## PRKAG1, Protein kinase AMP-activated non-catalytic subunit gamma 1, Chlorocebus sabaeus

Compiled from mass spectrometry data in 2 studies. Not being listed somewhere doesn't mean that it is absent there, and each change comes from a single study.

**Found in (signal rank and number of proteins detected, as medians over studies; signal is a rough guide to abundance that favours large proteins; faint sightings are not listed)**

• COS-7 cells [no. 2600 of 7900 (1 study)]
• Vero E6 cells [no. 3200 of 6100 (1 study)]
• Vero E6 cells (Chlorocebus sabaeus with Severe acute respiratory syndrome coronavirus 2) [no. 3200 of 6100 (1 study)]